Proteins of healthy mouse lung tissue before bleomycin injury (rows 1–541 of 9742)

Whole lungs were taken from healthy mice at day 0 and used as untreated controls in a study of bleomycin-induced pulmonary fibrosis. Proteins were extracted from the tissue and quantified by label-free data-independent mass spectrometry.

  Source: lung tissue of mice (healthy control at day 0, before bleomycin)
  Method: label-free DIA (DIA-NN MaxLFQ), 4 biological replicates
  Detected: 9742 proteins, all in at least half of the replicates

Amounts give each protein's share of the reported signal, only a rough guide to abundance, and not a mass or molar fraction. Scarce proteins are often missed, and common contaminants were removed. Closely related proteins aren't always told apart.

symbol,protein,share (%)
Hbb-bs,Beta-globin,7.6
Actb,"Actin, cytoplasmic 1",3.4
Hba-a1,Alpha globin 1,2.4
Alb,Albumin,2.1
H1-4,Histone H1.4,1.2
Cbr2,Carbonyl reductase [NADPH] 2,1.1
Inmt,Indolethylamine N-methyltransferase,0.93
Eef1a1,Elongation factor 1-alpha 1,0.81
H2ax,Histone H2AX,0.68
Rps27a,Ubiquitin-ribosomal protein eS31 fusion protein,0.65
H2bc3,Histone H2B type 1-B,0.59
Aldh1a1,Aldehyde dehydrogenase 1A1,0.58
Actc1,"Actin, alpha cardiac muscle 1",0.55
H3c1/H3c2,Histone H3.1,0.48
H1-0,Histone H1.0,0.46
Vim,Vimentin,0.45
Atp5f1b,"ATP synthase F(1) complex catalytic subunit beta, mitochondrial",0.44
Ca2,Carbonic anhydrase 2,0.4
Dpysl2,Dihydropyrimidinase-related protein 2,0.39
Col1a2,Collagen alpha-2(I) chain,0.39
Tagln2,Transgelin-2,0.39
Gapdh,Glyceraldehyde-3-phosphate dehydrogenase,0.39
Ahnak,AHNAK nucleoprotein (desmoyokin),0.39
Serpina3n,Serine protease inhibitor A3N,0.38
Hsp90ab1,Heat shock protein HSP 90-beta,0.36
Tuba4a,Tubulin alpha-4A chain,0.35
Col1a1,Collagen alpha-1(I) chain,0.35
Sod1,Superoxide dismutase [Cu-Zn],0.35
Cavin1,Caveolae-associated protein 1,0.35
H1-5,Histone H1.5,0.34
Pfn1,Profilin-1,0.33
Calm3,Calmodulin-3,0.32
Cavin2,Caveolae-associated protein 2,0.31
Msn,Moesin,0.31
Aldh2,"Aldehyde dehydrogenase, mitochondrial",0.3
Anxa5,Annexin A5,0.3
Ywhaz,14-3-3 protein zeta/delta,0.29
Ces1d,Carboxylesterase 1D,0.28
Myl6,Myosin light polypeptide 6,0.28
Txn,Thioredoxin,0.28
Ehd2,EH domain-containing protein 2,0.27
H1-2,Histone H1.2,0.26
Selenbp1,Methanethiol oxidase,0.26
Tubb4b,Tubulin beta-4B chain,0.25
Sec14l3,SEC14-like 3 (S. cerevisiae),0.25
Fmo2,Dimethylaniline monooxygenase [N-oxide-forming] 2,0.25
Arhgdia,Rho GDP-dissociation inhibitor 1,0.25
Apoa1,Apolipoprotein A-I,0.24
Hspa5,Endoplasmic reticulum chaperone BiP,0.23
Flna,Filamin-A,0.23
H4c1,Histone H4,0.22
Atp5a1,ATP synthase subunit alpha,0.21
Myl9,Myosin regulatory light polypeptide 9,0.2
Rap1b,Ras-related protein Rap-1b,0.2
Tf,Serotransferrin,0.2
Ager,Advanced glycosylation end product-specific receptor,0.2
Prdx1,Peroxiredoxin-1,0.2
Pzp,Pregnancy zone protein,0.2
Serpina1a,Alpha-1-antitrypsin 1-1,0.19
Hspa8,Heat shock cognate 71 kDa protein,0.19
Arf3/Arf1/Arf2,ADP-ribosylation factor 3,0.19
Ppia,Peptidyl-prolyl cis-trans isomerase A,0.19
Cd36,Platelet glycoprotein 4,0.18
Bgn,Biglycan,0.18
Pkm,Pyruvate kinase PKM,0.18
Gstm1,Glutathione S-transferase Mu 1,0.18
Prdx6,Peroxiredoxin-6,0.18
Eno1,Alpha-enolase,0.17
Ywhae,14-3-3 protein epsilon,0.17
Ehd4,EH domain-containing protein 4,0.17
Cav1,Caveolin-1,0.17
Tgm2,Protein-glutamine gamma-glutamyltransferase 2,0.17
Gstm2,Glutathione S-transferase Mu 2,0.16
Anxa2,Annexin A2,0.16
Aldoa,Fructose-bisphosphate aldolase A,0.16
Hsp90b1,Endoplasmin,0.16
Vat1,Synaptic vesicle membrane protein VAT-1 homolog,0.16
Fhl1,Four and a half LIM domains protein 1,0.16
Tubb5,Tubulin beta-5 chain,0.16
Hnrnpa2b1,Heterogeneous nuclear ribonucleoproteins A2/B1,0.16
Vcl,Vinculin,0.15
Cfl1,Cofilin-1,0.15
Cap1,Adenylyl cyclase-associated protein 1,0.15
Lum,Lumican,0.14
Rps8,Small ribosomal subunit protein eS8,0.14
Gnb1,Guanine nucleotide-binding protein G(I)/G(S)/G(T) subunit beta-1,0.14
Hpx,Hemopexin,0.14
Anxa3,Annexin A3,0.14
Prdx2,Peroxiredoxin-2,0.14
Gnai2,Guanine nucleotide-binding protein G(i) subunit alpha-2,0.14
Tns1,Tensin-1,0.14
Sftpa1,Pulmonary surfactant-associated protein A,0.14
Pdia3,Protein disulfide-isomerase A3,0.14
Ezr,Ezrin,0.14
Myh9,Myosin-9,0.14
Slc25a5,ADP/ATP translocase 2,0.13
Gprc5a,Retinoic acid-induced protein 3,0.13
Mdh1,"Malate dehydrogenase, cytoplasmic",0.13
Ldha,L-lactate dehydrogenase A chain,0.13
Cyb5r3,NADH-cytochrome b5 reductase 3,0.13
Myh6,Myosin-6,0.13
Rhoa,Transforming protein RhoA,0.13
Lmna,Prelamin-A/C,0.13
Ttr,Transthyretin,0.13
Capzb,F-actin-capping protein subunit beta,0.13
Bcam,Basal cell adhesion molecule,0.12
Tkt,Transketolase,0.12
Eif5a,Eukaryotic translation initiation factor 5A-1,0.12
Rac1,Ras-related C3 botulinum toxin substrate 1,0.12
Cct8,T-complex protein 1 subunit theta,0.12
Myo1c,Unconventional myosin-Ic,0.12
Fasn,Fatty acid synthase,0.12
Gsn,Gelsolin,0.12
Myh14,Myosin-14,0.12
Slc25a3,Solute carrier family 25 member 3,0.12
Krt8,"Keratin, type II cytoskeletal 8",0.11
Ptms,Parathymosin,0.11
Ywhah,14-3-3 protein eta,0.11
Clic5,Chloride intracellular channel protein 5,0.11
Krt19,"Keratin, type I cytoskeletal 19",0.11
Fmo1,Flavin-containing monooxygenase 1,0.11
Serpina1b,Alpha-1-antitrypsin 1-2,0.11
Hnrnpa3,Heterogeneous nuclear ribonucleoprotein A3,0.11
Pgk1,Phosphoglycerate kinase 1,0.11
Anxa6,Annexin A6,0.11
Sptbn1,"Spectrin beta chain, non-erythrocytic 1",0.11
Atp2a2,Sarcoplasmic/endoplasmic reticulum calcium ATPase 2,0.11
Eef2,Elongation factor 2,0.11
Acadl,"Long-chain specific acyl-CoA dehydrogenase, mitochondrial",0.11
Ldhb,L-lactate dehydrogenase B chain,0.11
Hp,Haptoglobin,0.11
Actn4,Alpha-actinin-4,0.1
Wdr1,WD repeat-containing protein 1,0.1
Crip2,Cysteine-rich protein 2,0.1
Ehd1,EH domain-containing protein 1,0.1
Itgb1,Integrin beta-1,0.1
Hnrnpk,Heterogeneous nuclear ribonucleoprotein K,0.1
Calr,Calreticulin,0.1
Tln1,Talin-1,0.1
Aqp1,Aquaporin-1,0.099
Serpinc1,Antithrombin-III,0.098
Mdh2,"Malate dehydrogenase, mitochondrial",0.098
Adh1,Alcohol dehydrogenase 1,0.098
Myl7,"Myosin regulatory light chain 2, atrial isoform",0.096
Atp1a1,Sodium/potassium-transporting ATPase subunit alpha-1,0.096
Lpp,Lipoma-preferred partner homolog,0.095
Aco2,"Aconitate hydratase, mitochondrial",0.095
Iqgap1,Ras GTPase-activating-like protein IQGAP1,0.095
Naxe,NAD(P)H-hydrate epimerase,0.094
Myl12a,"Myosin, light chain 12A, regulatory, non-sarcomeric",0.093
Tmsb4x,Thymosin beta-4,0.093
Tagln,Transgelin,0.092
Sod2,"Superoxide dismutase [Mn], mitochondrial",0.092
Ace,Angiotensin-converting enzyme,0.092
Got2,"Aspartate aminotransferase, mitochondrial",0.092
Dld,"Dihydrolipoyl dehydrogenase, mitochondrial",0.091
Myh10,Myosin-10,0.091
Pdia6,Protein disulfide-isomerase A6,0.091
Fkbp1a,Peptidyl-prolyl cis-trans isomerase FKBP1A,0.09
Krt7,"Keratin, type II cytoskeletal 7",0.09
Maob,Amine oxidase [flavin-containing] B,0.09
Uba1,Ubiquitin-like modifier-activating enzyme 1,0.09
Vdac2,Non-selective voltage-gated ion channel VDAC2,0.089
Aqp5,Aquaporin-5,0.089
Pebp1,Phosphatidylethanolamine-binding protein 1,0.088
Hint1,Adenosine 5'-monophosphoramidase HINT1,0.088
Fabp3,"Fatty acid-binding protein, heart",0.088
Gdi2,Rab GDP dissociation inhibitor beta,0.087
Tppp3,Tubulin polymerization-promoting protein family member 3,0.087
Myh11,Myosin-11,0.087
Myh1,Myosin-1,0.086
Pgd,"6-phosphogluconate dehydrogenase, decarboxylating",0.086
Mettl7a1,Methyltransferase like 7A1,0.085
Sptan1,"Spectrin alpha chain, non-erythrocytic 1",0.085
Des,Desmin,0.085
Fgb,Fibrinogen beta chain,0.084
Actr2,Actin-related protein 2,0.084
Prdx5,"Peroxiredoxin-5, mitochondrial",0.084
Hspd1,"60 kDa heat shock protein, mitochondrial",0.083
Hspe1,"10 kDa heat shock protein, mitochondrial",0.083
Idh2,"Isocitrate dehydrogenase [NADP], mitochondrial",0.083
Rps25,Small ribosomal subunit protein eS25,0.082
Gsto1,Glutathione S-transferase omega-1,0.082
Sec14l2,SEC14-like protein 2,0.082
Serpina1e,Alpha-1-antitrypsin 1-5,0.082
P4hb,Protein disulfide-isomerase,0.082
Dync1h1,Cytoplasmic dynein 1 heavy chain 1,0.081
Cyp4b1,Cytochrome P450 4B1,0.081
Col6a1,Collagen alpha-1(VI) chain,0.081
Vcp,Transitional endoplasmic reticulum ATPase,0.081
Ca1,Carbonic anhydrase 1,0.081
Lmnb1,Lamin-B1,0.081
Mtco2,Cytochrome c oxidase subunit 2,0.08
Plec,Plectin,0.08
Ptma,Prothymosin alpha,0.08
Anxa1,Annexin A1,0.08
Serpinh1,Serpin H1,0.079
Csrp1,Cysteine and glycine-rich protein 1,0.079
Rsu1,Ras suppressor protein 1,0.078
Anp32a,Acidic leucine-rich nuclear phosphoprotein 32 family member A,0.078
Cox5b,"Cytochrome c oxidase subunit 5B, mitochondrial",0.078
Serpina1d,Alpha-1-antitrypsin 1-4,0.077
Lamc1,Laminin subunit gamma-1,0.077
Etfa,"Electron transfer flavoprotein subunit alpha, mitochondrial",0.077
Adipoq,Adiponectin,0.076
Taldo1,Transaldolase,0.076
Myo1b,Unconventional myosin-Ib,0.075
Rpl12,Large ribosomal subunit protein uL11,0.075
Tjp1,Tight junction protein 1,0.075
Nme1,Nucleoside diphosphate kinase A,0.075
Pakap,Paralemmin A kinase anchor protein,0.075
Cox5a,"Cytochrome c oxidase subunit 5A, mitochondrial",0.075
Pcx,Pyruvate carboxylase,0.075
Slc4a1,Band 3 anion transport protein,0.075
Gstp1,Glutathione S-transferase P 1,0.074
Fgg,Fibrinogen gamma chain,0.074
Ogn,Mimecan,0.073
Ppib,Peptidyl-prolyl cis-trans isomerase B,0.073
Serpinb6,Serpin B6,0.072
Cox4i1,"Cytochrome c oxidase subunit 4 isoform 1, mitochondrial",0.072
Col6a3,"Collagen, type VI, alpha 3",0.072
Actn1,Alpha-actinin-1,0.072
Rps3,Small ribosomal subunit protein uS3,0.072
Rras,Ras-related protein R-Ras,0.072
Ca4,Carbonic anhydrase 4,0.071
Ywhag,14-3-3 protein gamma,0.07
Ap2b1,AP-2 complex subunit beta,0.07
Nid1,Nidogen-1,0.069
Rtn4,Reticulon-4,0.069
Ephx1,Epoxide hydrolase 1,0.069
Mylk,"Myosin light chain kinase, smooth muscle",0.068
Cyp2f2,Cytochrome P450 2F2,0.068
Cndp2,Cytosolic non-specific dipeptidase,0.068
Ran,GTP-binding nuclear protein Ran,0.068
Eef1b,Elongation factor 1-beta,0.068
Slc25a4,ADP/ATP translocase 1,0.068
Kng1,Kininogen-1,0.068
Fbln5,Fibulin-5,0.067
Uqcrfs1,"Cytochrome b-c1 complex subunit Rieske, mitochondrial",0.067
Rpn1,Dolichyl-diphosphooligosaccharide--protein glycosyltransferase subunit 1,0.067
Cs,"Citrate synthase, mitochondrial",0.066
Vdac1,Non-selective voltage-gated ion channel VDAC1,0.066
Aldh6a1,"Methylmalonate-semialdehyde/malonate-semialdehyde dehydrogenase [acylating], mitochondrial",0.065
Maoa,Amine oxidase [flavin-containing] A,0.065
Tspan8,Tetraspanin-8,0.065
Nherf2,Na(+)/H(+) exchange regulatory cofactor NHE-RF2,0.064
Acat1,"Acetyl-CoA acetyltransferase, mitochondrial",0.064
Lcp1,Plastin-2,0.064
Hsp90aa1,Heat shock protein HSP 90-alpha,0.064
Hnrnpc,Heterogeneous nuclear ribonucleoproteins C1/C2,0.063
Cav2,Caveolin-2,0.063
Ube2v2,Ubiquitin-conjugating enzyme E2 variant 2,0.063
Tmpo,"Lamina-associated polypeptide 2, isoforms alpha/zeta",0.063
Sh3bgrl,Adapter Sh3bgrl,0.063
Gpi,Glucose-6-phosphate isomerase,0.063
Atp5f1d,"ATP synthase F(1) complex subunit delta, mitochondrial",0.062
Actr3,Actin-related protein 3,0.062
Rps4x,Small ribosomal subunit protein eS4,0.062
Ywhaq,14-3-3 protein theta,0.061
Mfap4,Microfibril-associated glycoprotein 4,0.061
Hmgb1,High mobility group protein B1,0.061
Capns1,Calpain small subunit 1,0.06
Pls3,Plastin-3,0.06
Xdh,Xanthine dehydrogenase/oxidase,0.06
Rdx,Radixin,0.06
Ywhab,14-3-3 protein beta/alpha,0.06
S100a11,Protein S100-A11,0.06
Hadh,"Hydroxyacyl-coenzyme A dehydrogenase, mitochondrial",0.06
Lims1,LIM and senescent cell antigen-like-containing domain protein 1,0.06
Cltc,Clathrin heavy chain 1,0.059
Acaa2,"3-ketoacyl-CoA thiolase, mitochondrial",0.059
Prep,Prolyl endopeptidase,0.059
Glud1,"Glutamate dehydrogenase 1, mitochondrial",0.059
Septin7,Septin-7,0.059
Cyp2b10,Cytochrome P450 2B10,0.058
Hnrnpm,Heterogeneous nuclear ribonucleoprotein M,0.058
Fga,Fibrinogen alpha chain,0.058
Hnrnpd,Heterogeneous nuclear ribonucleoprotein D0,0.057
Lyz2,Lysozyme C-2,0.057
Etfb,Electron transfer flavoprotein subunit beta,0.057
Arpc2,Actin-related protein 2/3 complex subunit 2,0.056
Rab1b,Ras-related protein Rab-1B,0.056
Sri,Sorcin,0.056
Prelp,Prolargin,0.056
Isg15,Ubiquitin-like protein ISG15,0.055
Rpl11,Large ribosomal subunit protein uL5,0.055
Gyg1,Glycogenin-1,0.055
Nono,Non-POU domain-containing octamer-binding protein,0.055
Arpc5,Actin-related protein 2/3 complex subunit 5,0.055
Gpx3,Glutathione peroxidase 3,0.055
Hspg2,Basement membrane-specific heparan sulfate proteoglycan core protein,0.055
Park7,Parkinson disease protein 7 homolog,0.054
Ube2n,Ubiquitin-conjugating enzyme E2 N,0.054
H2-D1,"H-2 class I histocompatibility antigen, D-B alpha chain",0.054
Parva,Alpha-parvin,0.054
Rps14,Small ribosomal subunit protein uS11,0.053
Srsf2,Serine/arginine-rich splicing factor 2,0.053
Rps2,Small ribosomal subunit protein uS5,0.053
Tpi1,Triosephosphate isomerase,0.053
Hadha,"Trifunctional enzyme subunit alpha, mitochondrial",0.053
Cyb5a,Cytochrome b5,0.053
Snrnp70,U1 small nuclear ribonucleoprotein 70 kDa,0.053
Jup,Junction plakoglobin,0.052
Rab11b,Ras-related protein Rab-11B,0.052
Epb41l2,Band 4.1-like protein 2,0.052
Hnrnpu,Heterogeneous nuclear ribonucleoprotein U,0.052
Cat,Catalase,0.052
Rack1,Small ribosomal subunit protein RACK1,0.052
Cald1,Caldesmon 1,0.052
Col6a2,Collagen alpha-2(VI) chain,0.052
Lmo7,LIM domain only 7,0.052
Ap2a2,AP-2 complex subunit alpha-2,0.052
Acly,ATP-citrate synthase,0.052
Hsd11b1,11-beta-hydroxysteroid dehydrogenase 1,0.052
Canx,Calnexin,0.051
Ckb,Creatine kinase B-type,0.051
Lasp1,LIM and SH3 domain protein 1,0.051
Rps3a,Small ribosomal subunit protein eS1,0.051
Akr1b1,Aldo-keto reductase family 1 member B1,0.051
Rpl22,Large ribosomal subunit protein eL22,0.051
Dlat,"Dihydrolipoyllysine-residue acetyltransferase component of pyruvate dehydrogenase complex, mitochondrial",0.051
C3,Complement C3,0.051
Eif4a1,Eukaryotic initiation factor 4A-I,0.051
Cd200,OX-2 membrane glycoprotein,0.051
Ctnna1,Catenin alpha-1,0.05
Uqcrc1,"Cytochrome b-c1 complex subunit 1, mitochondrial",0.05
Samhd1,Deoxynucleoside triphosphate triphosphohydrolase SAMHD1,0.049
Thbd,Thrombomodulin,0.049
Lcn2,Neutrophil gelatinase-associated lipocalin,0.049
Pgrmc1,Membrane-associated progesterone receptor component 1,0.049
Marcks,Myristoylated alanine-rich C-kinase substrate,0.049
Rplp2,Large ribosomal subunit protein P2,0.049
Eef1d,Elongation factor 1-delta,0.048
Idh1,Isocitrate dehydrogenase [NADP] cytoplasmic,0.048
Flnb,Filamin-B,0.048
Gsta4,Glutathione S-transferase A4,0.047
Zyx,Zyxin,0.047
Rala,Ras-related protein Ral-A,0.047
Macroh2a1,Core histone macro-H2A.1,0.047
Myl4,Myosin light chain 4,0.047
Myo1d,Unconventional myosin-Id,0.047
Pnp,Purine nucleoside phosphorylase,0.047
Rps9,Small ribosomal subunit protein uS4,0.047
Fermt2,Fermitin family homolog 2,0.047
Anxa4,Annexin A4,0.047
Hnrnpl,Heterogeneous nuclear ribonucleoprotein L,0.046
Rpsa,Small ribosomal subunit protein uS2,0.046
Chil3,Chitinase-like protein 3,0.046
Scgb1a1,Uteroglobin,0.046
Mug1,Murinoglobulin-1,0.046
Rps21,Small ribosomal subunit protein eS21,0.046
Dstn,Destrin,0.046
Rpl13a,Large ribosomal subunit protein uL13,0.046
Glo1,Lactoylglutathione lyase,0.045
Atp5f1c,"ATP synthase F(1) complex subunit gamma, mitochondrial",0.045
Carhsp1,Calcium-regulated heat stable protein 1,0.045
Capg,Macrophage-capping protein,0.045
Cyb5b,Cytochrome b5 type B,0.045
Eng,Endoglin,0.045
Ppp2r1a,Serine/threonine-protein phosphatase 2A 65 kDa regulatory subunit A alpha isoform,0.045
Oat,"Ornithine aminotransferase, mitochondrial",0.045
Bpgm,Bisphosphoglycerate mutase,0.045
Pdha1,"Pyruvate dehydrogenase E1 component subunit alpha, somatic form, mitochondrial",0.045
Fh,"Fumarate hydratase, mitochondrial",0.045
Gdi1,Rab GDP dissociation inhibitor alpha,0.045
Npm1,Nucleophosmin,0.045
Map2k1,Dual specificity mitogen-activated protein kinase kinase 1,0.044
Prdx4,Peroxiredoxin-4,0.044
Sntb1,Beta-1-syntrophin,0.044
Psma1,Proteasome subunit alpha type-1,0.044
Sepsecs,O-phosphoseryl-tRNA(Sec) selenium transferase,0.044
Cd34,Hematopoietic progenitor cell antigen CD34,0.044
Hadhb,"Trifunctional enzyme subunit beta, mitochondrial",0.044
Adh5,Alcohol dehydrogenase class-3,0.044
Rab7a,Ras-related protein Rab-7a,0.043
Gatd3,"Glutamine amidotransferase-like class 1 domain-containing protein 3, mitochondrial",0.043
Igkv10-96,Igk protein,0.043
Gc,Vitamin D-binding protein,0.043
H2az1/H2az2,Histone H2A.Z,0.043
Psma7,Proteasome subunit alpha type-7,0.043
Rpl35a,Large ribosomal subunit protein eL33,0.043
Efemp1,EGF-containing fibulin-like extracellular matrix protein 1,0.043
Fabp4,"Fatty acid-binding protein, adipocyte",0.042
Sqor,"Sulfide:quinone oxidoreductase, mitochondrial",0.042
Ilk,Scaffold protein ILK,0.042
Rbbp9,Serine hydrolase RBBP9,0.042
Hmgb2,High mobility group protein B2,0.042
Eln,Elastin,0.042
Ndufa4,Cytochrome c oxidase subunit NDUFA4,0.042
Pdia4,Protein disulfide-isomerase A4,0.042
Psap,Prosaposin,0.042
Ces1c,Carboxylesterase 1C,0.042
Por,NADPH--cytochrome P450 reductase,0.042
Dcn,Decorin,0.042
Nt5e,5'-nucleotidase,0.042
B2m,Beta-2-microglobulin,0.041
Ltf,Lactotransferrin,0.041
Rps11,Small ribosomal subunit protein uS17,0.041
Ngp,Neutrophilic granule protein,0.041
Cd93,Complement component C1q receptor,0.041
Lama5,Laminin subunit alpha-5,0.041
Srsf1,Serine/arginine-rich splicing factor 1,0.041
Acadsb,"Short/branched chain specific acyl-CoA dehydrogenase, mitochondrial",0.041
Ahcy,Adenosylhomocysteinase,0.041
Rps6,Small ribosomal subunit protein eS6,0.041
Dpep1,Dipeptidase 1,0.041
Hk1,Hexokinase-1,0.041
S100a6,Protein S100-A6,0.041
Lama4,Laminin subunit alpha-4,0.04
Cnn2,Calponin-2,0.04
Psma4,Proteasome subunit alpha type-4,0.04
Ogdh,2-oxoglutarate dehydrogenase complex component E1,0.039
Gsta3,Glutathione S-transferase A3,0.039
Blvrb,Flavin reductase (NADPH),0.039
Khsrp,Far upstream element-binding protein 2,0.039
Aldh7a1,Alpha-aminoadipic semialdehyde dehydrogenase,0.039
Hspa9,"Stress-70 protein, mitochondrial",0.039
Ctsd,Cathepsin D,0.039
Gna13,Guanine nucleotide-binding protein subunit alpha-13,0.039
Prkar2a,cAMP-dependent protein kinase type II-alpha regulatory subunit,0.039
Icam2,Intercellular adhesion molecule 2,0.039
Atox1,Copper transport protein ATOX1,0.039
Lyn,Tyrosine-protein kinase Lyn,0.039
H1-3,Histone H1.3,0.038
Cox6b1,Cytochrome c oxidase subunit 6B1,0.038
Tecr,Very-long-chain enoyl-CoA reductase,0.038
Vdac3,Non-selective voltage-gated ion channel VDAC3,0.038
Ahnak2,AHNAK nucleoprotein 2,0.038
Sorbs3,Vinexin,0.038
Cct4,T-complex protein 1 subunit delta,0.038
Psma6,Proteasome subunit alpha type-6,0.038
Pacsin2,Protein kinase C and casein kinase substrate in neurons protein 2,0.037
Macf1,"Microtubule-actin cross-linking factor 1, isoforms 1/2/3/4",0.037
Cnn1,Calponin-1,0.037
Lamb2,Laminin subunit beta-2,0.037
Esd,S-formylglutathione hydrolase,0.037
Mthfd1,"C-1-tetrahydrofolate synthase, cytoplasmic",0.037
Actr1a,Alpha-centractin,0.037
Rpl23a,Large ribosomal subunit protein uL23,0.037
Rpl14,Large ribosomal subunit protein eL14,0.037
Rpl3,Large ribosomal subunit protein uL3,0.037
Capn2,Calpain-2 catalytic subunit,0.037
Syncrip,Heterogeneous nuclear ribonucleoprotein Q,0.037
Ncl,Nucleolin,0.037
Arhgap1,Rho GTPase-activating protein 1,0.036
Atic,Bifunctional purine biosynthesis protein ATIC,0.036
Ddx5,Probable ATP-dependent RNA helicase DDX5,0.036
Clic4,Chloride intracellular channel protein 4,0.036
Npc2,NPC intracellular cholesterol transporter 2,0.036
Ctnnb1,Catenin beta-1,0.036
Hspb1,Heat shock protein beta-1,0.036
Arpc1b,Actin-related protein 2/3 complex subunit 1B,0.036
Impa1,Inositol monophosphatase 1,0.036
Eef1g,Elongation factor 1-gamma,0.036
Mtarc2,Mitochondrial amidoxime reducing component 2,0.036
Pon1,Serum paraoxonase/arylesterase 1,0.036
Naca,"Nascent polypeptide-associated complex subunit alpha, muscle-specific form",0.036
Podxl,Podocalyxin,0.035
Myof,Myoferlin,0.035
Fbn1,Fibrillin-1,0.035
Scp2,Sterol carrier protein 2,0.035
Mapk3,Mitogen-activated protein kinase 3,0.035
Hp1bp3,Heterochromatin protein 1-binding protein 3,0.035
Cnn3,Calponin-3,0.035
Ca3,Carbonic anhydrase 3,0.035
Calu,Calumenin,0.035
Mcam,Cell surface glycoprotein MUC18,0.035
Plg,Plasminogen,0.035
Rps7,Small ribosomal subunit protein eS7,0.035
Lamb1,Laminin subunit beta-1,0.035
Ganab,Neutral alpha-glucosidase AB,0.035
Ccdc121rt1,"Coiled-coil domain containing 121, retrogene 1",0.035
Serpina3k,Serine protease inhibitor A3K,0.035
Cct6a,T-complex protein 1 subunit zeta,0.034
Arcn1,Coatomer subunit delta,0.034
Hnrnpa1,Heterogeneous nuclear ribonucleoprotein A1,0.034
Rnh1,Ribonuclease inhibitor,0.034
Hspa12b,Heat shock 70 kDa protein 12B,0.034
Idh3a,"Isocitrate dehydrogenase [NAD] subunit alpha, mitochondrial",0.034
Cbr1,Carbonyl reductase [NADPH] 1,0.034
Eci1,"Enoyl-CoA delta isomerase 1, mitochondrial",0.034
Tjp2,Tight junction protein 2,0.034
Cotl1,Coactosin-like protein,0.034
Aldh1a7,"Aldehyde dehydrogenase, cytosolic 1",0.034
H1-1,Histone H1.1,0.034
Idh3b,Isocitrate dehydrogenase,0.034
Sucla2,"Succinate--CoA ligase [ADP-forming] subunit beta, mitochondrial",0.034
Naxd,ATP-dependent (S)-NAD(P)H-hydrate dehydratase,0.034
Rpl4,Large ribosomal subunit protein uL4,0.033
Capza2,F-actin-capping protein subunit alpha-2,0.033
Rab2a,Ras-related protein Rab-2A,0.033
Ndufs1,"NADH-ubiquinone oxidoreductase 75 kDa subunit, mitochondrial",0.033
Coro1b,Coronin-1B,0.033
U2surp,U2 snRNP-associated SURP motif-containing protein,0.033
Ctnnd1,Catenin delta-1,0.033
Eno3,Beta-enolase,0.033
Fabp5,Fatty acid-binding protein 5,0.033
Bphl,Serine hydrolase BPHL,0.033
Srsf3,Serine/arginine-rich splicing factor 3,0.033
Itga8,Integrin alpha-8,0.033
Ank1,Ankyrin-1,0.033
Atp6v1a,V-type proton ATPase catalytic subunit A,0.033
Sumo2,Small ubiquitin-related modifier 2,0.033
Acp1,Low molecular weight phosphotyrosine protein phosphatase,0.033
Rpl7a,Large ribosomal subunit protein eL8,0.032
Pecam1,Platelet endothelial cell adhesion molecule,0.032
F11r,Junctional adhesion molecule A,0.032
Set,Protein SET,0.032
Txnl1,Thioredoxin-like protein 1,0.032
Eif3j1,Eukaryotic translation initiation factor 3 subunit J-A,0.032
Rpl6,Large ribosomal subunit protein eL6,0.032
Tinagl1,Tubulointerstitial nephritis antigen-like,0.032
Me1,NADP-dependent malic enzyme,0.032
Pygl,"Glycogen phosphorylase, liver form",0.032
Hpgd,15-hydroxyprostaglandin dehydrogenase [NAD(+)],0.032
Fus,RNA-binding protein FUS,0.032
Lrrc59,Leucine-rich repeat-containing protein 59,0.031
Ivd,"Isovaleryl-CoA dehydrogenase, mitochondrial",0.031
Cse1l,Exportin-2,0.031
Col5a1,Collagen alpha-1(V) chain,0.031
Ap1b1,AP-1 complex subunit beta-1,0.031
Akr1a1,Aldo-keto reductase family 1 member A1,0.031
Lman2,Vesicular integral-membrane protein VIP36,0.031
Sntb2,Beta-2-syntrophin,0.031
Psma5,Proteasome subunit alpha type-5,0.031
Snx3,Sorting nexin-3,0.031
Rpl10a,Large ribosomal subunit protein uL1,0.031
Rps16,Small ribosomal subunit protein uS9,0.031
Ap2m1,AP-2 complex subunit mu,0.031
Eml2,Echinoderm microtubule-associated protein-like 2,0.031
Lamp2,Lysosome-associated membrane glycoprotein 2,0.031
Serpinb6b,NK13,0.031
Cp,Ceruloplasmin,0.031
Ak3,"GTP:AMP phosphotransferase AK3, mitochondrial",0.03
Tpm1,Tropomyosin alpha-1 chain,0.03
Coro1a,Coronin-1A,0.03
Krt18,"Keratin, type I cytoskeletal 18",0.03
Rpl26,Large ribosomal subunit protein uL24,0.03
Rplp0,Large ribosomal subunit protein uL10,0.03
Limch1,LIM and calponin homology domains-containing protein 1,0.03
Sdha,"Succinate dehydrogenase [ubiquinone] flavoprotein subunit, mitochondrial",0.03

Hemoglobin chains and albumin rank near the top because lung is a highly vascular organ that keeps much blood. Lung-enriched enzymes such as carbonyl reductase 2, indolethylamine N-methyltransferase, Fmo2 and Aldh1a1 also rank highly, as do caveolae proteins (Cavin1, Cavin2, Ehd2), which are abundant in alveolar type I and endothelial cells. Cardiac actin is likely to come from the cardiac muscle sleeves around the pulmonary veins.